## Notch1 Neurogenic locus notch homolog protein 1 in Rattus norvegicus

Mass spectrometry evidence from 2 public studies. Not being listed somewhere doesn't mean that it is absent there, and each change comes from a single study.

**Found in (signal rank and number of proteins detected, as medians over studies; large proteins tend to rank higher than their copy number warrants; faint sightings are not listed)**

- INS-1E cells | no. 6800 of 10000 (1 study)

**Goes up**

- 1 day of differentiation vs undifferentiated myoblasts, in membrane-enriched fraction of rat L6 myoblast cell line differentiated into myotubes: 1.5-fold (n=3)
- 3 days of differentiation vs undifferentiated myoblasts, in membrane-enriched fraction of rat L6 myoblast cell line differentiated into myotubes: 1.4-fold (n=3)
- 7-day myotubes vs undifferentiated myoblasts, in membrane-enriched fraction of rat L6 myoblast cell line differentiated into myotubes: 1.4-fold (n=3)